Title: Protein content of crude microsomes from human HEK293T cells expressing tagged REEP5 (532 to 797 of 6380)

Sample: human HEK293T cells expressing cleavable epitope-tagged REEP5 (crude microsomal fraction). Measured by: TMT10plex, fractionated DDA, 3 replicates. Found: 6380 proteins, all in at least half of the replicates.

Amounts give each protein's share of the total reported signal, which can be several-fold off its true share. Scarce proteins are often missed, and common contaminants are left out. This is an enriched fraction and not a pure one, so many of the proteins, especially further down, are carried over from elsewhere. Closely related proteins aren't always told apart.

- RAB8A (Ras-related protein Rab-8A): 0.038%
- HERC2 (E3 ubiquitin-protein ligase HERC2): 0.038%
- CAT (Catalase): 0.038%
- WDR18 (WD repeat-containing protein 18): 0.038%
- CHERP (Calcium homeostasis endoplasmic reticulum protein): 0.038%
- SLC25A6 (ADP/ATP translocase 3): 0.038%
- ATIC (Bifunctional purine biosynthesis protein ATIC): 0.038%
- SRSF9 (Serine/arginine-rich splicing factor 9): 0.037%
- PTPN1 (Tyrosine-protein phosphatase non-receptor type 1): 0.037%
- SRRM2 (Serine/arginine repetitive matrix protein 2): 0.037%
- AIMP1 (Aminoacyl tRNA synthase complex-interacting multifunctional protein 1): 0.037%
- ARF4 (ADP-ribosylation factor 4): 0.037%
- DDX56 (Probable ATP-dependent RNA helicase DDX56): 0.037%
- EDC4 (Enhancer of mRNA-decapping protein 4): 0.037%
- RAB8B (Ras-related protein Rab-8B): 0.037%
- VAPB (Vesicle-associated membrane protein-associated protein B/C): 0.037%
- XRN2 (5'-3' exoribonuclease 2): 0.037%
- NUP205 (Nuclear pore complex protein Nup205): 0.037%
- HACD3 (Very-long-chain (3R)-3-hydroxyacyl-CoA dehydratase 3): 0.037%
- SGPL1 (Sphingosine-1-phosphate lyase 1): 0.036%
- NOP14 (Nucleolar protein 14): 0.036%
- EIF3B (Eukaryotic translation initiation factor 3 subunit B): 0.036%
- UTP20 (Small subunit processome component 20 homolog): 0.036%
- VDAC1 (Non-selective voltage-gated ion channel VDAC1): 0.036%
- ARPC2 (Actin-related protein 2/3 complex subunit 2): 0.036%
- RAB35 (Ras-related protein Rab-35): 0.036%
- COLGALT1 (Procollagen galactosyltransferase 1): 0.036%
- PWP1 (Periodic tryptophan protein 1 homolog): 0.036%
- MARS1 (Methionine--tRNA ligase, cytoplasmic): 0.036%
- TUFM (Elongation factor Tu, mitochondrial): 0.036%
- ZNF326 (DBIRD complex subunit ZNF326): 0.036%
- NOMO1 (BOS complex subunit NOMO1): 0.036%
- LAMC1 (Laminin subunit gamma-1): 0.036%
- GALNT2 (Polypeptide N-acetylgalactosaminyltransferase 2): 0.036%
- SET (Protein SET): 0.036%
- NONO (Non-POU domain-containing octamer-binding protein): 0.036%
- ADH5 (Alcohol dehydrogenase class-3): 0.035%
- GPI (Glucose-6-phosphate isomerase): 0.035%
- PIGT (GPI-anchor transamidase component PIGT): 0.035%
- AHNAK (Neuroblast differentiation-associated protein AHNAK): 0.035%
- ACIN1 (Apoptotic chromatin condensation inducer in the nucleus): 0.035%
- CYB5A (Cytochrome b5): 0.035%
- DNAJC3 (DnaJ homolog subfamily C member 3): 0.035%
- TRIM28 (Transcription intermediary factor 1-beta): 0.035%
- RAB11B (Ras-related protein Rab-11B): 0.035%
- LRRC59 (Leucine-rich repeat-containing protein 59): 0.035%
- PNN (Pinin): 0.035%
- GART (Trifunctional purine biosynthetic protein adenosine-3): 0.035%
- PSMB4 (Proteasome subunit beta type-4): 0.035%
- HEATR1 (HEAT repeat-containing protein 1): 0.035%
- CTPS1 (CTP synthase 1): 0.035%
- TARS1 (Threonine--tRNA ligase 1, cytoplasmic): 0.034%
- TMED9 (Transmembrane emp24 domain-containing protein 9): 0.034%
- PCBP1 (Poly(rC)-binding protein 1): 0.034%
- RPS23 (Small ribosomal subunit protein uS12): 0.034%
- CKAP5 (Cytoskeleton-associated protein 5): 0.034%
- MYO6 (Unconventional myosin-VI): 0.034%
- TOR1AIP2 (Torsin-1A-interacting protein 2): 0.034%
- CACYBP (Calcyclin-binding protein): 0.034%
- MCM6 (DNA replication licensing factor MCM6): 0.034%
- DDX47 (Probable ATP-dependent RNA helicase DDX47): 0.034%
- SLMAP (Sarcolemmal membrane-associated protein): 0.034%
- RAB6B (Ras-related protein Rab-6B): 0.034%
- PPAN (Suppressor of SWI4 1 homolog): 0.033%
- RPLP2 (Large ribosomal subunit protein P2): 0.033%
- GNL2 (Nucleolar GTP-binding protein 2): 0.033%
- REXO4 (RNA exonuclease 4): 0.033%
- INA (Alpha-internexin): 0.033%
- EIF4G3 (Eukaryotic translation initiation factor 4 gamma 3): 0.033%
- IMMT (MICOS complex subunit MIC60): 0.033%
- STX18 (Syntaxin-18): 0.033%
- PPP1CA (Serine/threonine-protein phosphatase PP1-alpha catalytic subunit): 0.033%
- GNL3L (Guanine nucleotide-binding protein-like 3-like protein): 0.033%
- DNAJC13 (DnaJ homolog subfamily C member 13): 0.033%
- ANP32D (Acidic leucine-rich nuclear phosphoprotein 32 family member D): 0.033%
- STT3B (Dolichyl-diphosphooligosaccharide--protein glycosyltransferase subunit STT3B): 0.033%
- PRPF19 (Pre-mRNA-processing factor 19): 0.032%
- PSMD6 (26S proteasome non-ATPase regulatory subunit 6): 0.032%
- VDAC2 (Non-selective voltage-gated ion channel VDAC2): 0.032%
- ATL2 (Atlastin-2): 0.032%
- TRA2A (Transformer-2 protein homolog alpha): 0.032%
- ASPH (Aspartyl/asparaginyl beta-hydroxylase): 0.032%
- ITGB1 (Integrin beta-1): 0.032%
- PRKAR2A (cAMP-dependent protein kinase type II-alpha regulatory subunit): 0.032%
- LARP4 (La-related protein 4): 0.032%
- RAP1B (Ras-related protein Rap-1b): 0.032%
- DDX6 (Probable ATP-dependent RNA helicase DDX6): 0.032%
- HNRNPD (Heterogeneous nuclear ribonucleoprotein D0): 0.032%
- GORASP2 (Golgi reassembly-stacking protein 2): 0.032%
- RCC1 (Regulator of chromosome condensation): 0.032%
- MYCBP2 (E3 ubiquitin-protein ligase MYCBP2): 0.032%
- EIF1AY (Eukaryotic translation initiation factor 1A, Y-chromosomal): 0.032%
- NUP133 (Nuclear pore complex protein Nup133): 0.032%
- RAB11A (Ras-related protein Rab-11A): 0.032%
- ATP6V0A1 (V-type proton ATPase 116 kDa subunit a 1): 0.032%
- SSBP1 (Single-stranded DNA-binding protein, mitochondrial): 0.032%
- PGM1 (Phosphoglucomutase-1): 0.032%
- UBTF (Nucleolar transcription factor 1): 0.031%
- HNRNPUL1 (Heterogeneous nuclear ribonucleoprotein U-like protein 1): 0.031%
- PSMC1 (26S proteasome regulatory subunit 4): 0.031%
- TCOF1 (Treacle protein): 0.031%
- DEK (Protein DEK): 0.031%
- CUL4B (Cullin-4B): 0.031%
- SMARCC2 (SWI/SNF complex subunit SMARCC2): 0.031%
- PRMT5 (Protein arginine N-methyltransferase 5): 0.031%
- NT5DC3 (5'-nucleotidase domain-containing protein 3): 0.031%
- GDI2 (Rab GDP dissociation inhibitor beta): 0.031%
- SFN (14-3-3 protein sigma): 0.031%
- TNPO1 (Transportin-1): 0.031%
- MOGS (Mannosyl-oligosaccharide glucosidase): 0.031%
- ZNF638 (Zinc finger protein 638): 0.031%
- DCTN2 (Dynactin subunit 2): 0.031%
- SRRT (Serrate RNA effector molecule homolog): 0.03%
- MYDGF (Myeloid-derived growth factor): 0.03%
- SRSF7 (Serine/arginine-rich splicing factor 7): 0.03%
- CDK1 (Cyclin-dependent kinase 1): 0.03%
- GLUL (Glutamine synthetase): 0.03%
- RAB4A (Ras-related protein Rab-4A): 0.03%
- SNRPA (U1 small nuclear ribonucleoprotein A): 0.03%
- SFPQ (Splicing factor, proline- and glutamine-rich): 0.03%
- MPHOSPH10 (U3 small nucleolar ribonucleoprotein protein MPP10): 0.03%
- PSMA6 (Proteasome subunit alpha type-6): 0.03%
- DNAJC10 (DnaJ homolog subfamily C member 10): 0.03%
- ABCE1 (ATP-binding cassette sub-family E member 1): 0.03%
- ASNS (Asparagine synthetase [glutamine-hydrolyzing]): 0.03%
- SBDS (Ribosome maturation protein SBDS): 0.03%
- PCBP2 (Poly(rC)-binding protein 2): 0.03%
- NUCB1 (Nucleobindin-1): 0.03%
- GNA13 (Guanine nucleotide-binding protein subunit alpha-13): 0.03%
- PSMA3 (Proteasome subunit alpha type-3): 0.03%
- RGPD5 (RANBP2-like and GRIP domain-containing protein 5/6): 0.03%
- EIF4H (Eukaryotic translation initiation factor 4H): 0.03%
- CAPZA1 (F-actin-capping protein subunit alpha-1): 0.03%
- CSNK1A1 (Casein kinase I isoform alpha): 0.03%
- PSMD7 (26S proteasome non-ATPase regulatory subunit 7): 0.03%
- MTA2 (Metastasis-associated protein MTA2): 0.03%
- TBCB (Tubulin-folding cofactor B): 0.03%
- SRSF10 (Serine/arginine-rich splicing factor 10): 0.03%
- PFAS (Phosphoribosylformylglycinamidine synthase): 0.029%
- RPS10 (Small ribosomal subunit protein eS10): 0.029%
- CBX5 (Chromobox protein homolog 5): 0.029%
- MYO1C (Unconventional myosin-Ic): 0.029%
- STRIP1 (Striatin-interacting protein 1): 0.029%
- RGPD8 (RANBP2-like and GRIP domain-containing protein 8): 0.029%
- TBL2 (Transducin beta-like protein 2): 0.029%
- SCARB2 (Lysosome membrane protein 2): 0.029%
- ATP13A1 (Endoplasmic reticulum transmembrane helix translocase): 0.029%
- CISD2 (CDGSH iron-sulfur domain-containing protein 2): 0.029%
- FMR1 (Fragile X messenger ribonucleoprotein 1): 0.029%
- FARSB (Phenylalanine--tRNA ligase beta subunit): 0.029%
- MIA2 (Melanoma inhibitory activity protein 2): 0.029%
- RUVBL1 (RuvB-like 1): 0.029%
- SF3A3 (Splicing factor 3A subunit 3): 0.029%
- COPB1 (Coatomer subunit beta): 0.029%
- IQGAP1 (Ras GTPase-activating-like protein IQGAP1): 0.029%
- SNRPB2 (U2 small nuclear ribonucleoprotein B''): 0.029%
- TPT1 (Translationally-controlled tumor protein): 0.029%
- PRRC2C (Protein PRRC2C): 0.028%
- PPID (Peptidyl-prolyl cis-trans isomerase D): 0.028%
- GTF3C1 (General transcription factor 3C polypeptide 1): 0.028%
- FUBP3 (Far upstream element-binding protein 3): 0.028%
- DNAJB12 (DnaJ homolog subfamily B member 12): 0.028%
- IPO5 (Importin-5): 0.028%
- KIF5B (Kinesin-1 heavy chain): 0.028%
- MDH1 (Malate dehydrogenase, cytoplasmic): 0.028%
- RPL30 (Large ribosomal subunit protein eL30): 0.028%
- HSPE1 (10 kDa heat shock protein, mitochondrial): 0.028%
- RPS19 (Small ribosomal subunit protein eS19): 0.028%
- HNRNPDL (Heterogeneous nuclear ribonucleoprotein D-like): 0.028%
- AKAP9 (A-kinase anchor protein 9): 0.028%
- CCDC9 (Coiled-coil domain-containing protein 9): 0.028%
- EIF3D (Eukaryotic translation initiation factor 3 subunit D): 0.028%
- SLC27A4 (Long-chain fatty acid transport protein 4): 0.028%
- RAP1A (Ras-related protein Rap-1A): 0.028%
- EIF4G2 (Eukaryotic translation initiation factor 4 gamma 2): 0.028%
- LTA4H (Leukotriene A-4 hydrolase): 0.028%
- EIF2S3 (Eukaryotic translation initiation factor 2 subunit 3): 0.027%
- MCM2 (DNA replication licensing factor MCM2): 0.027%
- NOL10 (Nucleolar protein 10): 0.027%
- SORBS1 (Sorbin and SH3 domain-containing protein 1): 0.027%, seen in 2 of 3
- CUL3 (Cullin-3): 0.027%
- SART3 (Spliceosome associated factor 3, U4/U6 recycling protein): 0.027%
- VAPA (Vesicle-associated membrane protein-associated protein A): 0.027%
- GYG1 (Glycogenin-1): 0.027%
- GOLGA2 (Golgin subfamily A member 2): 0.027%
- CAPZA2 (F-actin-capping protein subunit alpha-2): 0.027%
- RCC2 (Protein RCC2): 0.027%
- RPS17 (Small ribosomal subunit protein eS17): 0.027%
- RPS27L (Ribosomal protein eS27-like): 0.027%
- DDX46 (Probable ATP-dependent RNA helicase DDX46): 0.027%
- FAF2 (FAS-associated factor 2): 0.027%
- MCM7 (DNA replication licensing factor MCM7): 0.027%
- CALM1 (Calmodulin-1): 0.027%
- PTBP1 (Polypyrimidine tract-binding protein 1): 0.027%
- THOC2 (THO complex subunit 2): 0.027%
- AUP1 (Lipid droplet-regulating VLDL assembly factor AUP1): 0.026%
- USP7 (Ubiquitin carboxyl-terminal hydrolase 7): 0.026%
- HACL1 (2-hydroxyacyl-CoA lyase 1): 0.026%
- RALY (RNA-binding protein Raly): 0.026%
- RDH11 (Retinol dehydrogenase 11): 0.026%
- CTTN (Src substrate cortactin): 0.026%
- NCOA5 (Nuclear receptor coactivator 5): 0.026%
- FAR1 (Fatty acyl-CoA reductase 1): 0.026%
- SEC22B (Vesicle-trafficking protein SEC22b): 0.026%
- SNX2 (Sorting nexin-2): 0.026%
- SLC1A5 (Neutral amino acid transporter B(0)): 0.026%
- H3-3A (Histone H3.3): 0.026%
- G3BP2 (Ras GTPase-activating protein-binding protein 2): 0.026%
- H1-10 (Histone H1.10): 0.026%
- BOP1 (Ribosome biogenesis protein BOP1): 0.026%
- RBM8A (RNA-binding protein 8A): 0.026%
- ATL1 (Atlastin-1): 0.026%
- SAMM50 (Sorting and assembly machinery component 50 homolog): 0.026%
- SRP72 (Signal recognition particle subunit SRP72): 0.026%
- UCHL1 (Ubiquitin carboxyl-terminal hydrolase isozyme L1): 0.026%
- PCNT (Pericentrin): 0.026%
- AQR (RNA helicase aquarius): 0.026%
- SMARCA1 (SWI/SNF-related matrix-associated actin-dependent regulator of chromatin subfamily A member 1): 0.026%
- MDN1 (Midasin): 0.026%
- PUF60 (Poly(U)-binding-splicing factor PUF60): 0.026%
- G3BP1 (Ras GTPase-activating protein-binding protein 1): 0.026%
- NSUN2 (RNA cytosine C(5)-methyltransferase NSUN2): 0.026%
- YIPF4 (Protein YIPF4): 0.025%
- SNRPA1 (U2 small nuclear ribonucleoprotein A'): 0.025%
- STAU2 (Double-stranded RNA-binding protein Staufen homolog 2): 0.025%
- DIS3 (Exosome complex exonuclease RRP44): 0.025%
- HADHA (Trifunctional enzyme subunit alpha, mitochondrial): 0.025%
- TALDO1 (Transaldolase): 0.025%
- CS (Citrate synthase, mitochondrial): 0.025%
- GNAO1 (Guanine nucleotide-binding protein G(o) subunit alpha): 0.025%
- EIF4B (Eukaryotic translation initiation factor 4B): 0.025%
- ZC3H15 (Zinc finger CCCH domain-containing protein 15): 0.025%
- AAAS (Aladin): 0.025%
- NSDHL (Sterol-4-alpha-carboxylate 3-dehydrogenase, decarboxylating): 0.025%
- PAFAH1B1 (Platelet-activating factor acetylhydrolase IB subunit beta): 0.025%
- SURF6 (Surfeit locus protein 6): 0.025%
- SEPTIN11 (Septin-11): 0.025%
- OSBP (Oxysterol-binding protein 1): 0.025%
- SLC25A4 (ADP/ATP translocase 1): 0.025%
- LAS1L (Ribosomal biogenesis protein LAS1L): 0.025%
- RBM14 (RNA-binding protein 14): 0.025%
- AHCYL1 (S-adenosylhomocysteine hydrolase-like protein 1): 0.025%
- NAPA (Alpha-soluble NSF attachment protein): 0.025%
- PGK2 (Phosphoglycerate kinase 2): 0.025%
- LLPH (Protein LLP homolog): 0.025%
- OGT (UDP-N-acetylglucosamine--peptide N-acetylglucosaminyltransferase 110 kDa subunit): 0.025%
- GTF2I (General transcription factor II-I): 0.024%
- RPSA (Small ribosomal subunit protein uS2): 0.024%
- RRM1 (Ribonucleoside-diphosphate reductase large subunit): 0.024%
- UBR5 (E3 ubiquitin-protein ligase UBR5): 0.024%
- AHSA1 (Activator of 90 kDa heat shock protein ATPase homolog 1): 0.024%
- CDK11B (Cyclin-dependent kinase 11B): 0.024%
- HSPA4L (Heat shock 70 kDa protein 4L): 0.024%
- TLN2 (Talin-2): 0.024%
- EPB41L3 (Band 4.1-like protein 3): 0.024%
- AFDN (Afadin): 0.024%
- RPA1 (Replication protein A 70 kDa DNA-binding subunit): 0.024%
- ZW10 (Centromere/kinetochore protein zw10 homolog): 0.024%
- RIF1 (Telomere-associated protein RIF1): 0.024%
- SUGP2 (SURP and G-patch domain-containing protein 2): 0.024%
- FXR2 (RNA-binding protein FXR2): 0.024%
- ATP1B3 (Sodium/potassium-transporting ATPase subunit beta-3): 0.024%
- SPTLC2 (Serine palmitoyltransferase 2): 0.024%
- PUM1 (Pumilio homolog 1): 0.024%
- HK1 (Hexokinase-1): 0.024%
- HMOX2 (Heme oxygenase 2): 0.024%